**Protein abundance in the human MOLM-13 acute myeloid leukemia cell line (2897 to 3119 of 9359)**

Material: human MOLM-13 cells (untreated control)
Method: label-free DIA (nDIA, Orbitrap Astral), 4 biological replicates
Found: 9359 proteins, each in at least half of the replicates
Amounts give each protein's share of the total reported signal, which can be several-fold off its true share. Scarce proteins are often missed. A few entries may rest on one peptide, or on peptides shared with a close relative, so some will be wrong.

CPVL (Probable serine carboxypeptidase CPVL): 47 ppm; NUDT16 (U8 snoRNA-decapping enzyme): 47 ppm; LCLAT1 (Lysocardiolipin acyltransferase 1): 47 ppm; QNG1 (Queuosine 5'-phosphate N-glycosylase/hydrolase): 47 ppm; CDK11B (Cyclin-dependent kinase 11B): 47 ppm; GLUL (Glutamine synthetase): 47 ppm; PCCB (Propionyl-CoA carboxylase beta chain, mitochondrial): 47 ppm; FOXK1 (Forkhead box protein K1): 47 ppm; SPNS3 (Protein spinster homolog 3): 47 ppm; IKBKB (Inhibitor of nuclear factor kappa-B kinase subunit beta): 47 ppm; DMAP1 (DNA methyltransferase 1-associated protein 1): 47 ppm; TNC (Tenascin): 47 ppm; TRMT5 (tRNA (guanine(37)-N(1))-methyltransferase): 47 ppm; LYPLAL1 (Lysophospholipase-like protein 1): 47 ppm; CFAP58 (Cilia- and flagella-associated protein 58): 47 ppm; GLTP (Glycolipid transfer protein): 47 ppm; CDC16 (Cell division cycle protein 16 homolog): 47 ppm; PWP1 (Periodic tryptophan protein 1 homolog): 47 ppm.
CCS (Copper chaperone for superoxide dismutase): 47 ppm; NFYC (Nuclear transcription factor Y subunit gamma): 47 ppm; CMAS (N-acylneuraminate cytidylyltransferase): 47 ppm; RPRD1A (Regulation of nuclear pre-mRNA domain-containing protein 1A): 47 ppm; NENF (Neudesin): 47 ppm; EMC3 (ER membrane protein complex subunit 3): 47 ppm; NIF3L1 (NIF3-like protein 1): 47 ppm; GTF3C3 (General transcription factor 3C polypeptide 3): 47 ppm; NR2C2AP (Nuclear receptor 2C2-associated protein): 47 ppm; SYNE3 (Nesprin-3): 47 ppm; PURA (Transcriptional activator protein Pur-alpha): 46 ppm; ADPRS (ADP-ribosylhydrolase ARH3): 46 ppm; FN3KRP (Ketosamine-3-kinase): 46 ppm; CCDC86 (Coiled-coil domain-containing protein 86): 46 ppm; TRAF2 (TNF receptor-associated factor 2): 46 ppm; BABAM2 (BRISC and BRCA1-A complex member 2): 46 ppm; CCDC25 (Coiled-coil domain-containing protein 25): 46 ppm; SIN3A (Paired amphipathic helix protein Sin3a): 46 ppm.
ATP6V0A1 (V-type proton ATPase 116 kDa subunit a 1): 46 ppm; VPS4A (Vacuolar protein sorting-associated protein 4A): 46 ppm; SIGMAR1 (Sigma non-opioid intracellular receptor 1): 46 ppm; ISG15 (Ubiquitin-like protein ISG15): 46 ppm; TMEM165 (Putative divalent cation/proton antiporter TMEM165): 46 ppm; ARHGAP4 (Rho GTPase-activating protein 4): 46 ppm; APOO (MICOS complex subunit MIC26): 46 ppm; BIRC6 (Dual E2 ubiquitin-conjugating enzyme/E3 ubiquitin-protein ligase BIRC6): 46 ppm; ABCB7 (Iron-sulfur clusters transporter ABCB7, mitochondrial): 46 ppm; NOP10 (H/ACA ribonucleoprotein complex subunit 3): 46 ppm; RABIF (Guanine nucleotide exchange factor MSS4): 46 ppm; HIF1AN (Hypoxia-inducible factor 1-alpha inhibitor): 46 ppm; UBE3C (Ubiquitin-protein ligase E3C): 46 ppm; STX12 (Syntaxin-12): 46 ppm; GOLPH3 (Golgi phosphoprotein 3): 46 ppm; PDXP (Chronophin): 46 ppm; PPP2R5E (Serine/threonine-protein phosphatase 2A 56 kDa regulatory subunit epsilon isoform): 46 ppm; TRMT6 (tRNA (adenine(58)-N(1))-methyltransferase non-catalytic subunit TRM6): 46 ppm.
CHID1 (Chitinase domain-containing protein 1): 46 ppm; AGO2 (Protein argonaute-2): 46 ppm; COA6 (Cytochrome c oxidase assembly factor 6 homolog): 46 ppm; FOXRED1 (FAD-dependent oxidoreductase domain-containing protein 1): 46 ppm; ANKHD1 (Ankyrin repeat and KH domain-containing protein 1): 46 ppm; TRIQK (Triple QxxK/R motif-containing protein): 46 ppm; SASH3 (SAM and SH3 domain-containing protein 3): 46 ppm; SELENOI (Ethanolaminephosphotransferase 1): 46 ppm; COG7 (Conserved oligomeric Golgi complex subunit 7): 46 ppm; PITHD1 (PITH domain-containing protein 1): 46 ppm; ATAD3B (ATPase family AAA domain-containing protein 3B): 46 ppm; LEO1 (RNA polymerase-associated protein LEO1): 46 ppm; PCYT2 (Ethanolamine-phosphate cytidylyltransferase): 46 ppm; SMYD5 (Protein-lysine N-trimethyltransferase SMYD5): 46 ppm; PPIP5K2 (Inositol hexakisphosphate and diphosphoinositol-pentakisphosphate kinase 2): 46 ppm; UTP3 (Something about silencing protein 10): 46 ppm; COQ5 (2-methoxy-6-polyprenyl-1,4-benzoquinol methylase, mitochondrial): 46 ppm; RAP2A (Ras-related protein Rap-2a): 45 ppm.
LARP7 (La-related protein 7): 45 ppm; NOP14 (Nucleolar protein 14): 45 ppm; ADAM10 (Disintegrin and metalloproteinase domain-containing protein 10): 45 ppm; WDR33 (pre-mRNA 3' end processing protein WDR33): 45 ppm; WASH3P/WASH2P (Putative WAS protein family homolog 3): 45 ppm; PRPF38A (Pre-mRNA-splicing factor 38A): 45 ppm; RASAL3 (RAS protein activator like-3): 45 ppm; RNF40 (E3 ubiquitin-protein ligase BRE1B): 45 ppm; TMEM14C (Transmembrane protein 14C): 45 ppm; GOPC (Golgi-associated PDZ and coiled-coil motif-containing protein): 45 ppm; CCDC51 (Mitochondrial potassium channel): 45 ppm; ATP2B3 (Plasma membrane calcium-transporting ATPase 3): 45 ppm; PLK1 (Serine/threonine-protein kinase PLK1): 45 ppm; TSC22D1 (TSC22 domain family protein 1): 45 ppm; TPX2 (Targeting protein for Xklp2): 45 ppm; GOSR2 (Golgi SNAP receptor complex member 2): 45 ppm; PSME3IP1 (PSME3-interacting protein): 45 ppm; MPG (DNA-3-methyladenine glycosylase): 45 ppm.
POLR1B (DNA-directed RNA polymerase I subunit RPA2): 45 ppm; DDAH2 (Putative hydrolase DDAH2): 45 ppm; DUS3L (tRNA-dihydrouridine(47) synthase [NAD(P)(+)]-like): 45 ppm; MED15 (Mediator of RNA polymerase II transcription subunit 15): 45 ppm; MRPS10 (Small ribosomal subunit protein uS10m): 45 ppm; SETD3 (Actin-histidine N-methyltransferase): 45 ppm; INTS13 (Integrator complex subunit 13): 45 ppm; UBE4A (Ubiquitin conjugation factor E4 A): 45 ppm; MTMR6 (Phosphatidylinositol-3,5-bisphosphate 3-phosphatase MTMR6): 45 ppm; PUM1 (Pumilio homolog 1): 45 ppm; KNTC1 (Kinetochore-associated protein 1): 45 ppm; GM2A (Ganglioside GM2 activator): 45 ppm; STRBP (Spermatid perinuclear RNA-binding protein): 45 ppm; LZTFL1 (Leucine zipper transcription factor-like protein 1): 45 ppm; C8orf82 (UPF0598 protein C8orf82): 45 ppm; TBXAS1 (Thromboxane-A synthase): 45 ppm; PSAP (Prosaposin): 45 ppm; MYO7B (Unconventional myosin-VIIb): 45 ppm.
NUDT1 (Oxidized purine nucleoside triphosphate hydrolase): 45 ppm; ARID1A (AT-rich interactive domain-containing protein 1A): 45 ppm; PDHX (Pyruvate dehydrogenase protein X component, mitochondrial): 45 ppm; INTS7 (Integrator complex subunit 7): 44 ppm; PRPF38B (Pre-mRNA-splicing factor 38B): 44 ppm; CASTOR1 (Cytosolic arginine sensor for mTORC1 subunit 1): 44 ppm; NCOA5 (Nuclear receptor coactivator 5): 44 ppm; UQCR11 (Cytochrome b-c1 complex subunit 10): 44 ppm; ELMO1 (Engulfment and cell motility protein 1): 44 ppm; L2HGDH (L-2-hydroxyglutarate dehydrogenase, mitochondrial): 44 ppm; TWF1 (Twinfilin-1): 44 ppm; GUK1 (Guanylate kinase): 44 ppm; INTS1 (Integrator complex subunit 1): 44 ppm; BLOC1S1 (Biogenesis of lysosome-related organelles complex 1 subunit 1): 44 ppm; APOBEC3F (DNA dC->dU-editing enzyme APOBEC-3F): 44 ppm; CUL5 (Cullin-5): 44 ppm; MVK (Mevalonate kinase): 44 ppm; NDUFAF2 (NADH dehydrogenase [ubiquinone] 1 alpha subcomplex assembly factor 2): 44 ppm.
ROCK1 (Rho-associated protein kinase 1): 44 ppm; LRWD1 (Leucine-rich repeat and WD repeat-containing protein 1): 44 ppm; LSM14B (Protein LSM14 homolog B): 44 ppm; ZFR (Zinc finger RNA-binding protein): 44 ppm; GID8 (Glucose-induced degradation protein 8 homolog): 44 ppm; SQLE (Squalene monooxygenase): 44 ppm; HACD2 (Very-long-chain (3R)-3-hydroxyacyl-CoA dehydratase 2): 44 ppm; PLCB3 (1-phosphatidylinositol 4,5-bisphosphate phosphodiesterase beta-3): 44 ppm; YLPM1 (YLP motif-containing protein 1): 44 ppm; RACGAP1 (Rac GTPase-activating protein 1): 44 ppm; SRPK2 (SRSF protein kinase 2): 44 ppm; ATG9A (Autophagy-related protein 9A): 44 ppm; TMT1A (Thiol S-methyltransferase TMT1A): 44 ppm; TBCC (Tubulin-specific chaperone C): 44 ppm; CST7 (Cystatin-F): 44 ppm; CPT2 (Carnitine O-palmitoyltransferase 2, mitochondrial): 44 ppm; SGPL1 (Sphingosine-1-phosphate lyase 1): 44 ppm; NPAS2 (Neuronal PAS domain-containing protein 2): 44 ppm.
PXK (PX domain-containing protein kinase-like protein): 44 ppm; PCGF2 (Polycomb group RING finger protein 2): 44 ppm; AKAP8 (A-kinase anchor protein 8): 44 ppm; TMED3 (Transmembrane emp24 domain-containing protein 3): 44 ppm; NFKB1 (Nuclear factor NF-kappa-B p105 subunit): 44 ppm; PITPNA (Phosphatidylinositol transfer protein alpha isoform): 44 ppm; TARS2 (Threonine--tRNA ligase, mitochondrial): 44 ppm; ASH2L (Set1/Ash2 histone methyltransferase complex subunit ASH2): 44 ppm; EFL1 (Elongation factor-like GTPase 1): 44 ppm; ERLEC1 (Endoplasmic reticulum lectin 1): 44 ppm; ANKFY1 (Rabankyrin-5): 44 ppm; RBBP5 (Retinoblastoma-binding protein 5): 44 ppm; UTRN (Utrophin): 44 ppm; LYPLA2 (Acyl-protein thioesterase 2): 44 ppm; RHOT1 (Mitochondrial Rho GTPase 1): 43 ppm; PON2 (Serum paraoxonase/arylesterase 2): 43 ppm; PRKAG1 (5'-AMP-activated protein kinase subunit gamma-1): 43 ppm; SEC24A (Protein transport protein Sec24A): 43 ppm.
NUBP1 (Cytosolic Fe-S cluster assembly factor NUBP1): 43 ppm; ACSS2 (Acetyl-coenzyme A synthetase, cytoplasmic): 43 ppm; PTGR1 (Prostaglandin reductase 1): 43 ppm; SUPV3L1 (ATP-dependent RNA helicase SUPV3L1, mitochondrial): 43 ppm; GTF2E1 (General transcription factor IIE subunit 1): 43 ppm; DACH1 (Dachshund homolog 1): 43 ppm; TTC27 (Tetratricopeptide repeat protein 27): 43 ppm; UTP6 (U3 small nucleolar RNA-associated protein 6 homolog): 43 ppm; STK4 (Serine/threonine-protein kinase 4): 43 ppm; PARP4 (Protein mono-ADP-ribosyltransferase PARP4): 43 ppm; TAB1 (TGF-beta-activated kinase 1 and MAP3K7-binding protein 1): 43 ppm; FAM114A2 (Protein FAM114A2): 43 ppm; NOL10 (Nucleolar protein 10): 43 ppm; SPTLC1 (Serine palmitoyltransferase 1): 43 ppm; RABGGTB (Geranylgeranyl transferase type-2 subunit beta): 43 ppm; NDUFA1 (NADH dehydrogenase [ubiquinone] 1 alpha subcomplex subunit 1): 43 ppm; KDELR1 (ER lumen protein-retaining receptor 1): 43 ppm; AACS (Acetoacetyl-CoA synthetase): 43 ppm.
CIAO2A (Cytosolic iron-sulfur assembly component 2A): 43 ppm; SCYL2 (SCY1-like protein 2): 43 ppm; TXN2 (Thioredoxin, mitochondrial): 43 ppm; JMJD6 (Bifunctional arginine demethylase and lysyl-hydroxylase JMJD6): 43 ppm; IFT27 (Intraflagellar transport protein 27 homolog): 43 ppm; AUP1 (Lipid droplet-regulating VLDL assembly factor AUP1): 43 ppm; CRYZL1 (Quinone oxidoreductase-like protein 1): 43 ppm; COX15 (Heme A synthase COX15): 43 ppm; MRPL55 (Large ribosomal subunit protein mL55): 43 ppm; FCSK (L-fucose kinase): 43 ppm; RBM26 (RNA-binding protein 26): 43 ppm; ORC2 (Origin recognition complex subunit 2): 43 ppm; RBM12B (RNA-binding protein 12B): 43 ppm; MYO1C (Unconventional myosin-Ic): 43 ppm; BTAF1 (TATA-binding protein-associated factor 172): 43 ppm; GMPPA (Mannose-1-phosphate guanylyltransferase regulatory subunit alpha): 43 ppm; ELF1 (ETS-related transcription factor Elf-1): 43 ppm; RUNX1 (Runt-related transcription factor 1): 43 ppm.
CEP170 (Centrosomal protein of 170 kDa): 43 ppm; RCN2 (Reticulocalbin-2): 43 ppm; ARHGAP32 (Rho GTPase-activating protein 32): 43 ppm; DIDO1 (Death-inducer obliterator 1): 43 ppm; HELLS (Lymphoid-specific helicase): 43 ppm; KLC4 (Kinesin light chain 4): 43 ppm; SPG21 (Maspardin): 43 ppm; SEL1L (Protein sel-1 homolog 1): 43 ppm; PSME4 (Proteasome activator complex subunit 4): 43 ppm; TMED1 (Transmembrane emp24 domain-containing protein 1): 43 ppm; RFT1 (Man(5)GlcNAc(2)-PP-dolichol translocation protein RFT1): 43 ppm; VPS36 (Vacuolar protein-sorting-associated protein 36): 43 ppm; GNA11 (Guanine nucleotide-binding protein subunit alpha-11): 43 ppm; SHOC2 (Leucine-rich repeat protein SHOC-2): 43 ppm; CRTAP (Cartilage-associated protein): 43 ppm; GALK2 (N-acetylgalactosamine kinase): 43 ppm; CHTF18 (Chromosome transmission fidelity protein 18 homolog): 43 ppm; WDHD1 (WD repeat and HMG-box DNA-binding protein 1): 43 ppm.
UBR5 (E3 ubiquitin-protein ligase UBR5): 43 ppm; IFT25 (Intraflagellar transport protein 25 homolog): 43 ppm; ZNRD2 (Protein ZNRD2): 43 ppm; TOR1A (Torsin-1A): 43 ppm; TFB2M (Dimethyladenosine transferase 2, mitochondrial): 43 ppm; TPM1 (Tropomyosin alpha-1 chain): 43 ppm; SLC4A1AP (Kanadaptin): 42 ppm.